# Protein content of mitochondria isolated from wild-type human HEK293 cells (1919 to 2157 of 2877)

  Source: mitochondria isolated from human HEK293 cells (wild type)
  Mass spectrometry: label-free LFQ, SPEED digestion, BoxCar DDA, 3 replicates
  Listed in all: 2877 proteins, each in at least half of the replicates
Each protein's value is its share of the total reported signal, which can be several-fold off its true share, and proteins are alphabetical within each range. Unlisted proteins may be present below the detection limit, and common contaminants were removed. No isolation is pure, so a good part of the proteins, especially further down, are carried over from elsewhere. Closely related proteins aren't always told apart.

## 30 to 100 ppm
  ACAD11 (Acyl-CoA dehydrogenase family member 11)	annotated in: peroxisome and mitochondrion
  ACBD5 (Acyl-CoA-binding domain-containing protein 5)	annotated in: peroxisome
  ACP2 (Lysosomal acid phosphatase)	annotated in: lysosome
  ANK2 (Ankyrin-2)	annotated in: cytoplasm and cytoskeleton
  ARL1 (ADP-ribosylation factor-like protein 1)	annotated in: Golgi and membrane
  ARL2 (ADP-ribosylation factor-like protein 2)	annotated in: mitochondrion and cytoplasm
  ATP2B4 (Plasma membrane calcium-transporting ATPase 4)	annotated in: cell membrane and cell projection
  ATP6V0A2 (V-type proton ATPase 116 kDa subunit a 2)	annotated in: cell membrane and endosome membrane
  ATP6V1C1 (V-type proton ATPase subunit C 1)	annotated in: cytoplasmic vesicle and secretory vesicle
  ATPAF2 (ATP synthase mitochondrial F1 complex assembly factor 2)	annotated in: mitochondrion
  B3GALT6 (Beta-1,3-galactosyltransferase 6)	annotated in: Golgi
  BAK1 (Bcl-2 homologous antagonist/killer)	annotated in: mitochondrion
  BCLAF1 (Bcl-2-associated transcription factor 1)	annotated in: cytoplasm and nucleus
  BID (BH3-interacting domain death agonist)	annotated in: cytoplasm and mitochondrion
  BRK1 (Protein BRICK1)	annotated in: cytoplasm and cytoskeleton
  BZW1 (eIF5-mimic protein 2)
  CCDC124 (Coiled-coil domain-containing protein 124)	annotated in: cytoplasm and cytoskeleton
  CCDC134 (Coiled-coil domain-containing protein 134)	annotated in: endoplasmic reticulum and secreted
  CDC5L (Cell division cycle 5-like protein)	annotated in: nucleus and cytoplasm
  CDK5 (Cyclin-dependent kinase 5)	annotated in: cytoplasm and nucleus
  CDK5RAP1 (Mitochondrial tRNA methylthiotransferase CDK5RAP1)	annotated in: mitochondrion
  CHCHD5 (Coiled-coil-helix-coiled-coil-helix domain-containing protein 5)	annotated in: mitochondrion
  CLCC1 (Chloride channel CLIC-like protein 1)	annotated in: endoplasmic reticulum
  CLGN (Calmegin)	annotated in: endoplasmic reticulum
  CLTA (Clathrin light chain A)	annotated in: cytoplasmic vesicle membrane and membrane
  COL14A1 (Collagen alpha-1(XIV) chain)	annotated in: secreted and extracellular space
  COMMD3 (COMM domain-containing protein 3)	annotated in: cytoplasm and nucleus
  COPB2 (Coatomer subunit beta')	annotated in: cytoplasm and cytosol
  CRKL (Crk-like protein)
  CROT (Peroxisomal carnitine O-octanoyltransferase)	annotated in: peroxisome
  CSNK2A2 (Casein kinase II subunit alpha')	annotated in: nucleus and cytoplasm
  CUL3 (Cullin-3)	annotated in: nucleus and Golgi
  CUL4A (Cullin-4A)
  DBI (Acyl-CoA-binding protein)	annotated in: endoplasmic reticulum and Golgi
  DCAKD (Dephospho-CoA kinase domain-containing protein)
  DEGS1 (Sphingolipid delta(4)-desaturase DES1)	annotated in: mitochondrion and endoplasmic reticulum
  DHX29 (ATP-dependent RNA helicase DHX29)	annotated in: cytoplasm
  DKC1 (H/ACA ribonucleoprotein complex subunit DKC1)	annotated in: nucleus and nucleolus
  DSC2 (Desmocollin-2)	annotated in: cell membrane and cell junction
  DYNLT1 (Dynein light chain Tctex-type 1)	annotated in: Golgi and cytoplasm
  EDIL3 (EGF-like repeat and discoidin I-like domain-containing protein 3)	annotated in: secreted
  EIF4A3 (Eukaryotic initiation factor 4A-III)	annotated in: nucleus and cytoplasm
  EXOC6B (Exocyst complex component 6B)
  EXOG (Nuclease EXOG, mitochondrial)	annotated in: mitochondrion
  FKBP9 (Peptidyl-prolyl cis-trans isomerase FKBP9)	annotated in: endoplasmic reticulum
  GHITM (Growth hormone-inducible transmembrane protein)	annotated in: mitochondrion
  GLUL (Glutamine synthetase)	annotated in: cytoplasm and cytosol
  GNAQ (Guanine nucleotide-binding protein G(q) subunit alpha)	annotated in: cell membrane and Golgi
  GOLGA5 (Golgin subfamily A member 5)	annotated in: Golgi
  GSPT1 (Eukaryotic peptide chain release factor GTP-binding subunit ERF3A)
  HERC2 (E3 ubiquitin-protein ligase HERC2)	annotated in: cytoplasm and cytoskeleton
  HIGD1A (HIG1 domain family member 1A, mitochondrial)	annotated in: mitochondrion
  HINT3 (Adenosine 5'-monophosphoramidase HINT3)	annotated in: cytoplasm and nucleus
  HM13 (Signal peptide peptidase)	annotated in: endoplasmic reticulum and membrane
  HSBP1 (Heat shock factor-binding protein 1)	annotated in: nucleus
  ITSN1 (Intersectin-1)	annotated in: endomembrane system and synapse
  KLC2 (Kinesin light chain 2)	annotated in: cytoplasm and cytoskeleton
  LAMTOR2 (Ragulator complex protein LAMTOR2)	annotated in: late endosome membrane and lysosome
  MAGT1 (Dolichyl-diphosphooligosaccharide--protein glycosyltransferase subunit MAGT1)	annotated in: cell membrane and endoplasmic reticulum
  MALSU1 (Mitochondrial assembly of ribosomal large subunit protein 1)	annotated in: mitochondrion
  MAP1S (Microtubule-associated protein 1S)	annotated in: nucleus and cytoplasm
  MCUB (Calcium uniporter regulatory subunit MCUb, mitochondrial)	annotated in: mitochondrion
  METAP1 (Methionine aminopeptidase 1)	annotated in: cytoplasm
  MFAP3 (Microfibril-associated glycoprotein 3)	annotated in: cell membrane
  MGAT2 (Alpha-1,6-mannosyl-glycoprotein 2-beta-N-acetylglucosaminyltransferase)	annotated in: Golgi
  MTERF4 (Transcription termination factor 4, mitochondrial)	annotated in: mitochondrion
  MTIF3 (Translation initiation factor IF-3, mitochondrial)	annotated in: mitochondrion
  MXRA7 (Matrix-remodeling-associated protein 7)	annotated in: membrane
  NCR3LG1 (Natural cytotoxicity triggering receptor 3 ligand 1)	annotated in: cell membrane
  NDC1 (Nucleoporin NDC1)	annotated in: nucleus and nuclear pore complex
  NF2 (Merlin)	annotated in: cell projection and filopodium membrane
  NOA1 (Nitric oxide-associated protein 1)	annotated in: mitochondrion
  NSUN2 (RNA cytosine C(5)-methyltransferase NSUN2)	annotated in: nucleus and nucleolus
  NUDT5 (ADP-sugar pyrophosphatase)	annotated in: nucleus
  NUP188 (Nucleoporin NUP188)	annotated in: nucleus and nuclear pore complex
  OVCA2 (Esterase OVCA2)
  PAK2/PAK1/PAK3 (Serine/threonine-protein kinase PAK 2)	annotated in: cytoplasm and nucleus
  PDK1 ([Pyruvate dehydrogenase (acetyl-transferring)] kinase isozyme 1, mitochondrial)	annotated in: mitochondrion
  PFKM (ATP-dependent 6-phosphofructokinase, muscle type)	annotated in: cytoplasm
  PIP4K2C (Phosphatidylinositol 5-phosphate 4-kinase type-2 gamma)	annotated in: endoplasmic reticulum and cytoplasm
  PIP5K1A (Phosphatidylinositol 4-phosphate 5-kinase type-1 alpha)	annotated in: cell membrane and cytoplasm
  PKP4 (Plakophilin-4)	annotated in: cell junction and desmosome
  PLCB3 (1-phosphatidylinositol 4,5-bisphosphate phosphodiesterase beta-3)	annotated in: cytoplasm and membrane
  PLXNA1 (Plexin-A1)	annotated in: cell membrane
  PNPLA6 (Patatin-like phospholipase domain-containing protein 6)	annotated in: endoplasmic reticulum
  POLG (DNA polymerase subunit gamma-1)	annotated in: mitochondrion
  PRAF2 (PRA1 family protein 2)	annotated in: endosome membrane
  PRKAB1 (5'-AMP-activated protein kinase subunit beta-1)
  PRKACA (cAMP-dependent protein kinase catalytic subunit alpha)	annotated in: cytoplasm and cell membrane
  RAB11FIP1 (Rab11 family-interacting protein 1)	annotated in: recycling endosome and cytoplasmic vesicle
  RAB31 (Ras-related protein Rab-31)	annotated in: Golgi and early endosome
  RBM39 (RNA-binding protein 39)	annotated in: nucleus
  REPS1 (RalBP1-associated Eps domain-containing protein 1)	annotated in: membrane and clathrin-coated pit
  RHOG (Rho-related GTP-binding protein RhoG)	annotated in: cell membrane
  RIDA (2-iminobutanoate/2-iminopropanoate deaminase)	annotated in: cytoplasm and nucleus
  ROCK1 (Rho-associated protein kinase 1)	annotated in: cytoplasm and cytoskeleton
  ROCK2 (Rho-associated protein kinase 2)	annotated in: cytoplasm and cell membrane
  RP2 (Protein XRP2)	annotated in: cell membrane and cell projection
  RPS29 (Small ribosomal subunit protein uS14)	annotated in: cytoplasm and cytosol
  RPUSD4 (Pseudouridylate synthase RPUSD4, mitochondrial)	annotated in: mitochondrion and nucleus
  RRM1 (Ribonucleoside-diphosphate reductase large subunit)	annotated in: cytoplasm
  SF3B4 (Splicing factor 3B subunit 4)	annotated in: nucleus
  SFXN4 (Sideroflexin-4)	annotated in: mitochondrion
  SH3GLB1 (Endophilin-B1)	annotated in: cytoplasm and Golgi
  SLC38A1 (Sodium-coupled neutral amino acid symporter 1)	annotated in: cell membrane
  SLC39A7 (Zinc transporter SLC39A7)	annotated in: endoplasmic reticulum and Golgi
  SLC7A1 (High affinity cationic amino acid transporter 1)	annotated in: cell membrane
  SNAPIN (SNARE-associated protein Snapin)	annotated in: membrane and cytoplasm
  SPCS3 (Signal peptidase complex subunit 3)	annotated in: endoplasmic reticulum
  SPNS1 (Protein spinster homolog 1)	annotated in: lysosome and mitochondrion
  STRN3 (Striatin-3)	annotated in: cytoplasm and membrane
  THEM6 (Protein THEM6)	annotated in: secreted
  THNSL1 (Threonine synthase-like 1)
  TMCO1 (Calcium load-activated calcium channel)	annotated in: endoplasmic reticulum and Golgi
  TMED3 (Transmembrane emp24 domain-containing protein 3)	annotated in: endoplasmic reticulum and Golgi
  TMEM106B (Transmembrane protein 106B)	annotated in: late endosome membrane and lysosome
  TMEM30A (Cell cycle control protein 50A)	annotated in: membrane and cell membrane
  TNFRSF10A (Tumor necrosis factor receptor superfamily member 10A)	annotated in: cell membrane and membrane raft
  TOLLIP (Toll-interacting protein)	annotated in: cytoplasm and endosome
  TOP2B (DNA topoisomerase 2-beta)	annotated in: nucleus and nucleolus
  TOR1B (Torsin-1B)	annotated in: endoplasmic reticulum and nucleus
  TPM1 (Tropomyosin 1)
  USE1 (Vesicle transport protein USE1)	annotated in: endoplasmic reticulum
  USO1 (General vesicular transport factor p115)	annotated in: cytoplasm and cytosol
  USP14 (Ubiquitin carboxyl-terminal hydrolase 14)	annotated in: cytoplasm and cell membrane
  YTHDF2 (YTH domain-containing family protein 2)	annotated in: cytoplasm and cytosol
  ZYX (Zyxin)	annotated in: cytoplasm and cytoskeleton

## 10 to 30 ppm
  ACSS1 (Acetyl-coenzyme A synthetase 2-like, mitochondrial)	annotated in: mitochondrion
  AFG1L (AFG1-like ATPase)	annotated in: mitochondrion
  AGPAT1 (1-acyl-sn-glycerol-3-phosphate acyltransferase alpha)	annotated in: endoplasmic reticulum
  AIP (AH receptor-interacting protein)	annotated in: cytoplasm
  AK1 (Adenylate kinase isoenzyme 1)	annotated in: cytoplasm
  ARL3 (ADP-ribosylation factor-like protein 3)	annotated in: Golgi and cytoplasm
  ATP13A3 (Polyamine-transporting ATPase 13A3)	annotated in: recycling endosome membrane and early endosome membrane
  BAG6 (Large proline-rich protein BAG6)	annotated in: cytoplasm and cytosol
  BNIP1 (Vesicle transport protein SEC20)	annotated in: endoplasmic reticulum and mitochondrion
  BOLA3 (BolA-like protein 3)	annotated in: mitochondrion
  BORCS7 (BLOC-1-related complex subunit 7)	annotated in: lysosome
  BPNT2 (Golgi-resident adenosine 3',5'-bisphosphate 3'-phosphatase)	annotated in: Golgi
  CDC42BPA (Serine/threonine-protein kinase MRCK alpha)	annotated in: cytoplasm and cell projection
  CEP55 (Centrosomal protein of 55 kDa)	annotated in: cytoplasm and cytoskeleton
  CGN (Cingulin)	annotated in: cell junction and tight junction
  COPE (Coatomer subunit epsilon)	annotated in: cytoplasm and Golgi
  COPG2 (Coatomer subunit gamma-2)	annotated in: cytoplasm and cytosol
  CRELD2 (Protein disulfide isomerase CRELD2)	annotated in: endoplasmic reticulum
  CSDE1 (Cold shock domain-containing protein E1)	annotated in: cytoplasm and stress granule
  DGLUCY (D-glutamate cyclase, mitochondrial)	annotated in: mitochondrion
  DMAC2L (ATP synthase subunit s, mitochondrial)	annotated in: mitochondrion
  DNAJC5 (DnaJ homolog subfamily C member 5)	annotated in: cytoplasm and cytosol
  DPYSL3 (Dihydropyrimidinase-related protein 3)	annotated in: cytoplasm and cell projection
  ECHDC1 (Ethylmalonyl-CoA decarboxylase)	annotated in: cytoplasm and cytosol
  ECPAS (Proteasome adapter and scaffold protein ECM29)	annotated in: endoplasmic reticulum and endosome
  EIF3H (Eukaryotic translation initiation factor 3 subunit H)	annotated in: cytoplasm
  ERGIC3 (Endoplasmic reticulum-Golgi intermediate compartment protein 3)	annotated in: endoplasmic reticulum and Golgi
  ERH (Enhancer of rudimentary homolog)	annotated in: nucleus
  ERLIN1 (Erlin-1)	annotated in: endoplasmic reticulum
  EWSR1 (RNA-binding protein EWS)	annotated in: nucleus and cytoplasm
  FASTKD1 (FAST kinase domain-containing protein 1, mitochondrial)	annotated in: mitochondrion
  FKBP14 (Peptidyl-prolyl cis-trans isomerase FKBP14)	annotated in: endoplasmic reticulum
  FKBP15 (FK506-binding protein 15)	annotated in: cytoplasm and cell projection
  HMGA1 (High mobility group protein HMG-I/HMG-Y)	annotated in: nucleus and chromosome
  HNRNPDL (Heterogeneous nuclear ribonucleoprotein D-like)	annotated in: nucleus and cytoplasm
  HSD17B8 ((3R)-3-hydroxyacyl-CoA dehydrogenase)	annotated in: mitochondrion
  HSDL1 (Inactive hydroxysteroid dehydrogenase-like protein 1)	annotated in: mitochondrion
  ISOC1 (Isochorismatase domain-containing protein 1)
  ITPR1 (Inositol 1,4,5-trisphosphate-gated calcium channel ITPR1)	annotated in: endoplasmic reticulum and cytoplasmic vesicle
  KIF2A (Kinesin-like protein KIF2A)	annotated in: cytoplasm and cytoskeleton
  KYAT3 (Kynurenine--oxoglutarate transaminase 3)
  LASP1 (LIM and SH3 domain protein 1)	annotated in: cytoplasm and cell cortex
  LIN7A (Protein lin-7 homolog A)	annotated in: cell membrane and basolateral cell membrane
  LLGL2 (LLGL scribble cell polarity complex component 2)	annotated in: cytoplasm
  LRRC57 (Leucine-rich repeat-containing protein 57)	annotated in: membrane
  LRRC8D (Volume-regulated anion channel subunit LRRC8D)	annotated in: cell membrane and endoplasmic reticulum
  LRWD1 (Leucine-rich repeat and WD repeat-containing protein 1)	annotated in: nucleus and chromosome
  LSM14A (Protein LSM14 homolog A)	annotated in: cytoplasm and p-body
  LYRM4 (LYR motif-containing protein 4)	annotated in: mitochondrion and nucleus
  MCEE (Methylmalonyl-CoA epimerase, mitochondrial)	annotated in: mitochondrion
  MICU1 (Calcium uptake protein 1, mitochondrial)	annotated in: mitochondrion
  MOB1B/MOB1A (MOB kinase activator 1B)	annotated in: cytoplasm and nucleus
  MOSPD2 (Motile sperm domain-containing protein 2)	annotated in: endoplasmic reticulum
  MRPS15 (Small ribosomal subunit protein uS15m)	annotated in: mitochondrion
  MUL1 (Mitochondrial ubiquitin ligase activator of NFKB 1)	annotated in: mitochondrion and peroxisome
  NAA10 (N-alpha-acetyltransferase 10)	annotated in: cytoplasm and nucleus
  NPM3 (Nucleoplasmin-3)	annotated in: nucleus and nucleolus
  NUP107 (Nuclear pore complex protein Nup107)	annotated in: nucleus and nuclear pore complex
  OS9 (Protein OS-9)	annotated in: endoplasmic reticulum
  OXLD1 (Oxidoreductase-like domain-containing protein 1)
  PAFAH1B1 (Platelet-activating factor acetylhydrolase IB subunit beta)	annotated in: cytoplasm and cytoskeleton
  PAFAH1B3 (Platelet-activating factor acetylhydrolase IB subunit alpha1)	annotated in: cytoplasm
  PARS2 (Probable proline--tRNA ligase, mitochondrial)	annotated in: mitochondrion
  PAWR (PRKC apoptosis WT1 regulator protein)	annotated in: cytoplasm and nucleus
  PDS5B (Sister chromatid cohesion protein PDS5 homolog B)	annotated in: nucleus
  PDSS2 (All trans-polyprenyl-diphosphate synthase PDSS2)	annotated in: mitochondrion
  PEPD (Xaa-Pro dipeptidase)
  PEX6 (Peroxisomal ATPase PEX6)	annotated in: cytoplasm and cytosol
  PODXL (Podocalyxin)	annotated in: apical cell membrane and cell projection
  PPP2R2A (Serine/threonine-protein phosphatase 2A 55 kDa regulatory subunit B alpha isoform)
  PREP (Prolyl endopeptidase)	annotated in: cytoplasm
  PSMB1 (Proteasome subunit beta type-1)	annotated in: cytoplasm and nucleus
  PSMC2 (26S proteasome regulatory subunit 7)	annotated in: cytoplasm
  PSMD13 (26S proteasome non-ATPase regulatory subunit 13)
  PSMD3 (26S proteasome non-ATPase regulatory subunit 3)
  PTPRG (Receptor-type tyrosine-protein phosphatase gamma)	annotated in: membrane
  PYURF (Protein preY, mitochondrial)	annotated in: mitochondrion
  RAB11FIP5 (Rab11 family-interacting protein 5)	annotated in: cytoplasm and recycling endosome membrane
  RAB4A (Ras-related protein Rab-4A)	annotated in: membrane and cytoplasm
  RBFA (Putative ribosome-binding factor A, mitochondrial)	annotated in: mitochondrion
  RNF13 (E3 ubiquitin-protein ligase RNF13)	annotated in: endoplasmic reticulum and late endosome membrane
  RNF149 (E3 ubiquitin-protein ligase RNF149)	annotated in: membrane
  RNH1 (Ribonuclease inhibitor)	annotated in: cytoplasm and nucleus
  ROMO1 (Reactive oxygen species modulator 1)	annotated in: mitochondrion
  RSU1 (Ras suppressor protein 1)
  SDR39U1 (Epimerase family protein SDR39U1)
  SFXN2 (Sideroflexin-2)	annotated in: mitochondrion
  SKIC3 (Superkiller complex protein 3)	annotated in: cytoplasm and nucleus
  SKIC8 (Superkiller complex protein 8)	annotated in: nucleus and cytoplasm
  SLC25A21 (Mitochondrial 2-oxodicarboxylate carrier)	annotated in: mitochondrion
  SLK (STE20-like serine/threonine-protein kinase)	annotated in: cytoplasm
  SMARCA4 (SWI/SNF-related matrix-associated actin-dependent regulator of chromatin subfamily A member 4)	annotated in: nucleus
  SMIM12 (Small integral membrane protein 12)	annotated in: membrane
  SNRPD2 (Small nuclear ribonucleoprotein Sm D2)	annotated in: cytoplasm and cytosol
  SNX27 (Sorting nexin-27)	annotated in: early endosome membrane and cytoplasm
  SPAG9 (C-Jun-amino-terminal kinase-interacting protein 4)	annotated in: cytoplasm and perinuclear region
  SPECC1 (Cytospin-B)	annotated in: nucleus and membrane
  STAT1 (Signal transducer and activator of transcription 1-alpha/beta)	annotated in: cytoplasm and nucleus
  STX18 (Syntaxin-18)	annotated in: endoplasmic reticulum and Golgi
  SULT1A2/SULT1A1 (Sulfotransferase 1A2)	annotated in: cytoplasm
  SURF1 (Surfeit locus protein 1)	annotated in: mitochondrion
  TPR (Nucleoprotein TPR)	annotated in: nucleus and nuclear pore complex
  TRIOBP (TRIO and F-actin-binding protein)	annotated in: nucleus and cytoplasm
  TTC7B (Tetratricopeptide repeat protein 7B)	annotated in: cytoplasm and cytosol
  TXNL1 (Thioredoxin-like protein 1)	annotated in: cytoplasm and nucleus
  TYMS (Thymidylate synthase)	annotated in: nucleus and cytoplasm
  VAC14 (Protein VAC14 homolog)	annotated in: endosome membrane and microsome membrane
  VPS35L (VPS35 endosomal protein-sorting factor-like)	annotated in: membrane and endosome
  VTA1 (Vacuolar protein sorting-associated protein VTA1 homolog)	annotated in: cytoplasm and endosome membrane
  VTI1B (Vesicle transport through interaction with t-SNAREs homolog 1B)	annotated in: early endosome membrane and late endosome membrane
  WDR77 (Methylosome protein WDR77)	annotated in: nucleus and cytoplasm
  ZNF512 (Zinc finger protein 512)	annotated in: nucleus